# Sxl Protein sex-lethal, Drosophila melanogaster [P19339]

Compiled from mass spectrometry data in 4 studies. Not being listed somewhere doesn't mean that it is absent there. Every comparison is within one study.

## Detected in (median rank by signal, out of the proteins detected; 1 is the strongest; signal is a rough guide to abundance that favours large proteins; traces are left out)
• larva  rank 2700 of 5000 (1 study)
• head  rank 3300 of 5800 (2 studies, 2900 to 3800)
• prepupa  rank 3800 of 6900 (1 study)

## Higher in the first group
• Lsp2 knockdown vs control — Drosophila melanogaster prepupae — 2× (n=6)

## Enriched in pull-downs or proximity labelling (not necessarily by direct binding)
• Shu-FLAG pull-down vs luciferase-FLAG pull-down — anti-FLAG pull-downs from Drosophila melanogaster OSCs expressing Shu-FLAG vs anti-FLAG pull-downs from Drosophila melanogaster OSCs expressing luciferase-FLAG — quantified only in Shu-FLAG (n=3)